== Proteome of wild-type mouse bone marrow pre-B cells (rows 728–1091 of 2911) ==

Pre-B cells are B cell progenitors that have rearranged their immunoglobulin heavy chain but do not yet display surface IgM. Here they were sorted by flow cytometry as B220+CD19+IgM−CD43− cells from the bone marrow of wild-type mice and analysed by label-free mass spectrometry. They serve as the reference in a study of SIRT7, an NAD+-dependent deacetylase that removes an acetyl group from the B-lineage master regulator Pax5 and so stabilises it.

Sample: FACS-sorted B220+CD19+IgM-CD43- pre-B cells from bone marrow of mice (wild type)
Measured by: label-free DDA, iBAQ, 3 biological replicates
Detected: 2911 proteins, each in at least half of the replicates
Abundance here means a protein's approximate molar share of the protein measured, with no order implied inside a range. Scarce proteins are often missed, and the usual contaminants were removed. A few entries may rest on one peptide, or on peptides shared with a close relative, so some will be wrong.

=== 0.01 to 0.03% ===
Acaa2 (3-ketoacyl-CoA thiolase, mitochondrial); Acadm (Medium-chain specific acyl-CoA dehydrogenase, mitochondrial); Acads (Short-chain specific acyl-CoA dehydrogenase, mitochondrial); Acin1 (Apoptotic chromatin condensation inducer in the nucleus); Acly (ATP-citrate synthase); Acsf2 (Medium-chain acyl-CoA ligase ACSF2, mitochondrial); Actg1 (Actin, cytoplasmic 2); Actr1a (Alpha-centractin); Ada (Adenosine deaminase); Add3 (Gamma-adducin); Adi1 (Acireductone dioxygenase); Adk (Adenosine kinase); Adprh (ADP-ribosylhydrolase ARH1); Agfg1 (Arf-GAP domain and FG repeat-containing protein 1); Aimp1 (Aminoacyl tRNA synthase complex-interacting multifunctional protein 1); Aip (AH receptor-interacting protein); Ak3 (GTP:AMP phosphotransferase AK3, mitochondrial); Akap8 (A-kinase anchor protein 8); Akr1a1 (Aldo-keto reductase family 1 member A1); Aldh9a1 (4-trimethylaminobutyraldehyde dehydrogenase); Ap1b1 (AP-1 complex subunit beta-1); Ap2s1 (AP-2 complex subunit sigma); Apbb1ip (Amyloid beta A4 precursor protein-binding family B member 1-interacting protein); Apeh (Acylamino-acid-releasing enzyme); Apip (Methylthioribulose-1-phosphate dehydratase).
Arcn1 (Coatomer subunit delta); Arf5 (ADP-ribosylation factor 5); Arf6 (ADP-ribosylation factor 6); Asf1a (Histone chaperone ASF1A); Atp5f1d (ATP synthase F(1) complex subunit delta, mitochondrial); Atp5mf (ATP synthase F(0) complex subunit f, mitochondrial); Atp6v0c (V-type proton ATPase 16 kDa proteolipid subunit c); Atp6v1b2 (V-type proton ATPase subunit B, brain isoform); Bccip (BRCA2 and CDKN1A-interacting protein); Bclaf1 (Bcl-2-associated transcription factor 1); Bin2 (Bridging integrator 2); Blvra (Biliverdin reductase A); Bud31 (Protein BUD31 homolog); Ca1 (Carbonic anhydrase 1); Cbr1 (Carbonyl reductase [NADPH] 1); Ccar1 (Cell division cycle and apoptosis regulator protein 1); Ccar2 (Cell cycle and apoptosis regulator protein 2); Ccdc12 (Coiled-coil domain-containing protein 12); Cd2bp2 (CD2 antigen cytoplasmic tail-binding protein 2); Cd72 (B-cell differentiation antigen CD72); Cd79a (B-cell antigen receptor complex-associated protein alpha chain); Cdc5l (Cell division cycle 5-like protein); Cdk1 (Cyclin-dependent kinase 1); Celf1 (CUGBP Elav-like family member 1); Chmp4b (Charged multivesicular body protein 4b).
Chmp5 (Charged multivesicular body protein 5); Chtop (Chromatin target of PRMT1 protein); Clic4 (Chloride intracellular channel protein 4); Clint1 (Clathrin interactor 1); Clns1a (Methylosome subunit pICln); Copb1 (Coatomer subunit beta); Cops2 (COP9 signalosome complex subunit 2); Cops5 (COP9 signalosome complex subunit 5); Cops8 (COP9 signalosome complex subunit 8); Cops9 (COP9 signalosome complex subunit 9); Coro1c (Coronin-1C); Cox5b (Cytochrome c oxidase subunit 5B, mitochondrial); Cox6c (Cytochrome c oxidase subunit 6C); Cpne1 (Copine-1); Cpsf2 (Cleavage and polyadenylation specificity factor subunit 2); Cpsf7 (Cleavage and polyadenylation specificity factor subunit 7); Cse1l (Exportin-2); Csnk2a1 (Casein kinase II subunit alpha); Csnk2b (Casein kinase II subunit beta); Cstf2 (Cleavage stimulation factor subunit 2); Ctbp1 (C-terminal-binding protein 1); Ctnnbl1 (Beta-catenin-like protein 1); Ctsz (Cathepsin Z); Cuta (Protein CutA); Cyc1 (Cytochrome c1, heme protein, mitochondrial).
Ddah2 (Putative hydrolase DDAH2); Ddx19a (ATP-dependent RNA helicase DDX19A); Ddx46 (Probable ATP-dependent RNA helicase DDX46); Ddx6 (Probable ATP-dependent RNA helicase DDX6); Dffa (DNA fragmentation factor subunit alpha); Dkc1 (H/ACA ribonucleoprotein complex subunit DKC1); Dlst (Dihydrolipoyllysine-residue succinyltransferase component of 2-oxoglutarate dehydrogenase complex, mitochondrial); Dnaja2 (DnaJ homolog subfamily A member 2); Dnajb11 (DnaJ homolog subfamily B member 11); Dnajc7 (DnaJ homolog subfamily C member 7); Dpf2 (Zinc finger protein ubi-d4); Dstn (Destrin); Dynlrb1 (Dynein light chain roadblock-type 1); Dynlt1 (Dynein light chain Tctex-type 1); Echs1 (Enoyl-CoA hydratase, mitochondrial); Eci1 (Enoyl-CoA delta isomerase 1, mitochondrial); Efhd2 (EF-hand domain-containing protein D2); Eif2a (Eukaryotic translation initiation factor 2A); Eif3m (Eukaryotic translation initiation factor 3 subunit M); Eif4b (Eukaryotic translation initiation factor 4B); Elf1 (ETS-related transcription factor Elf-1); Elmo1 (Engulfment and cell motility protein 1); Epb41l2 (Band 4.1-like protein 2); Eprs1 (Bifunctional glutamate/proline--tRNA ligase); Eps8 (Epidermal growth factor receptor kinase substrate 8).
Erp44 (Endoplasmic reticulum resident protein 44); Esyt1 (Extended synaptotagmin-1); Etf1 (Eukaryotic peptide chain release factor subunit 1); Evl (Ena/VASP-like protein); Fermt3 (Fermitin family homolog 3); Fip1l1 (Pre-mRNA 3'-end-processing factor FIP1); Fkbp2 (Peptidyl-prolyl cis-trans isomerase FKBP2); Fli1 (Friend leukemia integration 1 transcription factor); Fmnl1 (Formin-like protein 1); Fnbp1 (Formin-binding protein 1); Foxp1 (Forkhead box protein P1); Frg1 (Protein FRG1); G6pdx (Glucose-6-phosphate 1-dehydrogenase X); Gabpa (GA-binding protein alpha chain); Galk1 (Galactokinase); Ganab (Neutral alpha-glucosidase AB); Gart (Trifunctional purine biosynthetic protein adenosine-3); Gas7 (Growth arrest-specific protein 7); Gatad2b (Transcriptional repressor p66-beta); Get3 (ATPase GET3); Gid8 (Glucose-induced degradation protein 8 homolog); Glrx (Glutaredoxin-1); Gmfb (Glia maturation factor beta); Gmps (GMP synthase [glutamine-hydrolyzing]); Gnb1 (Guanine nucleotide-binding protein G(I)/G(S)/G(T) subunit beta-1).
Gnb2 (Guanine nucleotide-binding protein G(I)/G(S)/G(T) subunit beta-2); Grk2 (Beta-adrenergic receptor kinase 1); Grpel1 (GrpE protein homolog 1, mitochondrial); Gspt1 (Eukaryotic peptide chain release factor GTP-binding subunit ERF3A); Gsr (Glutathione reductase, mitochondrial); Gyg1 (Glycogenin-1); H1-3 (Histone H1.3); H2ac21 (Histone H2A type 2-B); Hadh (Hydroxyacyl-coenzyme A dehydrogenase, mitochondrial); Hadhb (Trifunctional enzyme subunit beta, mitochondrial); Hars1 (Histidine--tRNA ligase, cytoplasmic); Hdac2 (Histone deacetylase 2); Hmox2 (Heme oxygenase 2); Hnrnph2 (Heterogeneous nuclear ribonucleoprotein H2); Hnrnpul1 (Heterogeneous nuclear ribonucleoprotein U-like protein 1); Hpf1 (Histone PARylation factor 1); Hsph1 (Heat shock protein 105 kDa); Hyou1 (Hypoxia up-regulated protein 1); Ide (Insulin-degrading enzyme); Idh2 (Isocitrate dehydrogenase [NADP], mitochondrial); Idi1 (Isopentenyl-diphosphate Delta-isomerase 1); Ighm (Immunoglobulin heavy constant mu); Ik (Protein Red); Ikzf1 (DNA-binding protein Ikaros); Ikzf3 (Zinc finger protein Aiolos).
Ilf3 (Interleukin enhancer-binding factor 3); Ilkap (Integrin-linked kinase-associated serine/threonine phosphatase 2C); Immt (MICOS complex subunit Mic60); Inpp5d (Phosphatidylinositol 3,4,5-trisphosphate 5-phosphatase 1); Irag2 (Inositol 1,4,5-triphosphate receptor associated 2); Ivd (Isovaleryl-CoA dehydrogenase, mitochondrial); Kpna3 (Importin subunit alpha-4); Lamtor2 (Ragulator complex protein LAMTOR2); Lamtor3 (Ragulator complex protein LAMTOR3); Lamtor5 (Ragulator complex protein LAMTOR5); Lig1 (DNA ligase 1); Llph (Protein LLP homolog); Lsm7 (U6 snRNA-associated Sm-like protein LSm7); Ltf (Lactotransferrin); Luc7l3 (Luc7-like protein 3); Lzic (Protein LZIC); Mapk1 (Mitogen-activated protein kinase 1); Mapk14 (Mitogen-activated protein kinase 14); Mat2b (Methionine adenosyltransferase 2 subunit beta); Mdp1 (Magnesium-dependent phosphatase 1); Metap2 (Methionine aminopeptidase 2); Mfap1b/Mfap1a (Microfibrillar-associated protein 1B); Mki67 (Proliferation marker protein Ki-67); Mpp1 (55 kDa erythrocyte membrane protein); Mri1 (Methylthioribose-1-phosphate isomerase).
Msh2 (DNA mismatch repair protein Msh2); Msi2 (RNA-binding protein Musashi homolog 2); Mta2 (Metastasis-associated protein MTA2); Mthfd1 (C-1-tetrahydrofolate synthase, cytoplasmic); Mthfd1l (Monofunctional C1-tetrahydrofolate synthase, mitochondrial); Mybbp1a (Myb-binding protein 1A); Mycbp (c-Myc-binding protein); Mydgf (Myeloid-derived growth factor); Myo1c (Unconventional myosin-Ic); Naca (Nascent polypeptide-associated complex subunit alpha, muscle-specific form); Nars1 (Asparagine--tRNA ligase, cytoplasmic); Ncaph (Condensin complex subunit 2); Ncbp1 (Nuclear cap-binding protein subunit 1); Ndufa4 (Cytochrome c oxidase subunit NDUFA4); Ndufa8 (NADH dehydrogenase [ubiquinone] 1 alpha subcomplex subunit 8); Ndufb2 (NADH dehydrogenase [ubiquinone] 1 beta subcomplex subunit 2, mitochondrial); Ndufb3 (NADH dehydrogenase [ubiquinone] 1 beta subcomplex subunit 3); Ndufs1 (NADH-ubiquinone oxidoreductase 75 kDa subunit, mitochondrial); Ndufs3 (NADH dehydrogenase [ubiquinone] iron-sulfur protein 3, mitochondrial); Ndufs4 (NADH dehydrogenase [ubiquinone] iron-sulfur protein 4, mitochondrial); Ndufs6 (NADH dehydrogenase [ubiquinone] iron-sulfur protein 6, mitochondrial); Nfatc2ip (NFATC2-interacting protein); Nhp2 (H/ACA ribonucleoprotein complex subunit 2); Nipsnap3b (Protein NipSnap homolog 3B); Nmt1 (Glycylpeptide N-tetradecanoyltransferase 1).
Nol7 (U3 small nucleolar RNA-associated protein NOL7); Nolc1 (Nucleolar and coiled-body phosphoprotein 1); Nop56 (Nucleolar protein 56); Nop58 (Nucleolar protein 58); Npepps (Puromycin-sensitive aminopeptidase); Npm3 (Nucleoplasmin-3); Nsun2 (RNA cytosine C(5)-methyltransferase NSUN2); Nt5c2 (Cytosolic purine 5'-nucleotidase); Nubp2 (Cytosolic Fe-S cluster assembly factor NUBP2); Nucb1 (Nucleobindin-1); Nudcd2 (NudC domain-containing protein 2); Numa1 (Nuclear mitotic apparatus protein 1); Nup50 (Nuclear pore complex protein Nup50); Nup93 (Nuclear pore complex protein Nup93); Oxct1 (Succinyl-CoA:3-ketoacid coenzyme A transferase 1, mitochondrial); Pacsin2 (Protein kinase C and casein kinase substrate in neurons protein 2); Pax5 (Paired box protein Pax-5); Pdap1 (28 kDa heat- and acid-stable phosphoprotein); Pdcd4 (Programmed cell death protein 4); Pdcd5 (Programmed cell death protein 5); Pdcd6 (Programmed cell death protein 6); Pdcd6ip (Programmed cell death 6-interacting protein); Pdha1 (Pyruvate dehydrogenase E1 component subunit alpha, somatic form, mitochondrial); Pdxk (Pyridoxal kinase); Pgp (Glycerol-3-phosphate phosphatase).
Plpbp (Pyridoxal phosphate homeostasis protein); Pml (Protein PML); Pmm2 (Phosphomannomutase 2); Pnn (Pinin); Polr2e (DNA-directed RNA polymerases I, II, and III subunit RPABC1); Polr2j (DNA-directed RNA polymerase II subunit RPB11); Ppa2 (Inorganic pyrophosphatase 2, mitochondrial); Ppih (Peptidyl-prolyl cis-trans isomerase H); Ppp1r14b (Protein phosphatase 1 regulatory subunit 14B); Ppp1r18 (Phostensin); Ppp1r8 (Nuclear inhibitor of protein phosphatase 1); Ppp2ca/Ppp2cb (Serine/threonine-protein phosphatase 2A catalytic subunit alpha isoform); Ppp2r2a (Serine/threonine-protein phosphatase 2A 55 kDa regulatory subunit B alpha isoform); Ppp3r1 (Calcineurin subunit B type 1); Ppp4r2 (Serine/threonine-protein phosphatase 4 regulatory subunit 2); Pqbp1 (Polyglutamine-binding protein 1); Prkcb (Protein kinase C beta type); Prpf31 (U4/U6 small nuclear ribonucleoprotein Prp31); Prpf38a (Pre-mRNA-splicing factor 38A); Prpf4 (U4/U6 small nuclear ribonucleoprotein Prp4); Prpf40a (Pre-mRNA-processing factor 40 homolog A); Prpf8 (Pre-mRNA-processing-splicing factor 8); Prps2 (Ribose-phosphate pyrophosphokinase 2); Psip1 (PC4 and SFRS1-interacting protein); Psmb7 (Proteasome subunit beta type-7).
Psmc1 (26S proteasome regulatory subunit 4); Psmd4 (26S proteasome non-ATPase regulatory subunit 4); Psmd7 (26S proteasome non-ATPase regulatory subunit 7); Psmd8 (26S proteasome non-ATPase regulatory subunit 8); Psmf1 (Proteasome inhibitor PI31 subunit); Pspc1 (Paraspeckle component 1); Pura (Transcriptional activator protein Pur-alpha); Pyhin1 (Pyrin and HIN domain-containing protein 1); Qdpr (Dihydropteridine reductase); Qki (KH domain-containing RNA-binding protein QKI); Rab11b (Ras-related protein Rab-11B); Rab1a (Ras-related protein Rab-1A); Rab1b (Ras-related protein Rab-1B); Rab21 (Ras-related protein Rab-21); Rab2a/Rab2b (Ras-related protein Rab-2A); Rab5c (Ras-related protein Rab-5C); Rad21 (Double-strand-break repair protein rad21 homolog); Rad23a (UV excision repair protein RAD23 homolog A); Rangap1 (Ran GTPase-activating protein 1); Rars1 (Arginine--tRNA ligase, cytoplasmic); Raver1 (Ribonucleoprotein PTB-binding 1); Rbm17 (Splicing factor 45); Rbm22 (Pre-mRNA-splicing factor RBM22); Rbm25 (RNA-binding protein 25); Rbm39 (RNA-binding protein 39).
Rdx (Radixin); Rfc2 (Replication factor C subunit 2); Rfc4 (Replication factor C subunit 4); Rnaseh2a (Ribonuclease H2 subunit A); Rnmt (mRNA cap guanine-N(7) methyltransferase); Rpa2 (Replication protein A 32 kDa subunit); Rpl15 (Large ribosomal subunit protein eL15); Rpl30 (Large ribosomal subunit protein eL30); Rpl7 (Large ribosomal subunit protein uL30); Rpn1 (Dolichyl-diphosphooligosaccharide--protein glycosyltransferase subunit 1); Rpn2 (Dolichyl-diphosphooligosaccharide--protein glycosyltransferase subunit 2); Rps10 (Small ribosomal subunit protein eS10); Rps16 (Small ribosomal subunit protein uS9); Rps2 (Small ribosomal subunit protein uS5); Rps23 (Small ribosomal subunit protein uS12); Rps26 (Small ribosomal subunit protein eS26); Rps27l (Small ribosomal subunit protein eS27-like); Rps5 (Small ribosomal subunit protein uS7); Rsrc1 (Serine/Arginine-related protein 53); Rwdd1 (RWD domain-containing protein 1); Sars1 (Serine--tRNA ligase, cytoplasmic); Sdf2l1 (Stromal cell-derived factor 2-like protein 1); Sec22b (Vesicle-trafficking protein SEC22b); Selenoh (Selenoprotein H); Serbp1 (SERPINE1 mRNA-binding protein 1).
Sf3a2 (Splicing factor 3A subunit 2); Sf3b6 (Splicing factor 3B subunit 6); Sgta (Small glutamine-rich tetratricopeptide repeat-containing protein alpha); Sh3glb1 (Endophilin-B1); Sh3kbp1 (SH3 domain-containing kinase-binding protein 1); Shmt1 (Serine hydroxymethyltransferase, cytosolic); Shmt2 (Serine hydroxymethyltransferase, mitochondrial); Smap (Small acidic protein); Smarca5 (SWI/SNF-related matrix-associated actin-dependent regulator of chromatin subfamily A member 5); Smarcb1 (SWI/SNF-related matrix-associated actin-dependent regulator of chromatin subfamily B member 1); Smarcc2 (SWI/SNF complex subunit SMARCC2); Smc1a (Structural maintenance of chromosomes protein 1A); Smc2 (Structural maintenance of chromosomes protein 2); Smc4 (Structural maintenance of chromosomes protein 4); Smndc1 (Survival of motor neuron-related-splicing factor 30); Smu1 (WD40 repeat-containing protein SMU1); Snd1 (Staphylococcal nuclease domain-containing protein 1); Snrnp200 (U5 small nuclear ribonucleoprotein 200 kDa helicase); Snrpb/Snrpn (Small nuclear ribonucleoprotein-associated protein B); Snx1 (Sorting nexin-1); Sod2 (Superoxide dismutase [Mn], mitochondrial); Spag7 (Sperm-associated antigen 7); Stambpl1 (AMSH-like protease); Stat1 (Signal transducer and activator of transcription 1); Stk24 (Serine/threonine-protein kinase 24).
Suds3 (Sin3 histone deacetylase corepressor complex component SDS3); Sugt1 (Protein SGT1 homolog); Syf2 (Pre-mRNA-splicing factor SYF2); Tcf3 (Transcription factor E2-alpha); Thop1 (Thimet oligopeptidase); Tial1 (Nucleolysin TIAR); Timm13 (Mitochondrial import inner membrane translocase subunit Tim13); Tiprl (TIP41-like protein); Tmed9 (Transmembrane emp24 domain-containing protein 9); Top1 (DNA topoisomerase 1); Tpp2 (Tripeptidyl-peptidase 2); Trap1 (Heat shock protein 75 kDa, mitochondrial); Trp53i11 (Tumor protein p53-inducible protein 11); Tsnax (Translin-associated protein X); Txndc5 (Thioredoxin domain-containing protein 5); Tyms (Thymidylate synthase); U2af1 (Splicing factor U2AF 35 kDa subunit); Ube2b (Ubiquitin-conjugating enzyme E2 B); Ube2k (Ubiquitin-conjugating enzyme E2 K); Ubfd1 (Ubiquitin domain-containing protein UBFD1); Ubxn1 (UBX domain-containing protein 1); Uchl1 (Ubiquitin carboxyl-terminal hydrolase isozyme L1); Uchl5 (Ubiquitin carboxyl-terminal hydrolase isozyme L5); Uggt1 (UDP-glucose:glycoprotein glucosyltransferase 1); Umps (Uridine 5'-monophosphate synthase).
Unc119b (Protein unc-119 homolog B); Usp7 (Ubiquitin carboxyl-terminal hydrolase 7); Vamp8 (Vesicle-associated membrane protein 8); Vps25 (Vacuolar protein-sorting-associated protein 25); Vps26a (Vacuolar protein sorting-associated protein 26A); Vps35 (Vacuolar protein sorting-associated protein 35); Vta1 (Vacuolar protein sorting-associated protein VTA1 homolog); Wars1 (Tryptophan--tRNA ligase, cytoplasmic); Wbp2 (WW domain-binding protein 2); Wdr12 (Ribosome biogenesis protein WDR12); Xrn2 (5'-3' exoribonuclease 2); Zc3h18 (Zinc finger CCCH domain-containing protein 18); Zcchc8 (Zinc finger CCHC domain-containing protein 8); Zranb2 (Zinc finger Ran-binding domain-containing protein 2).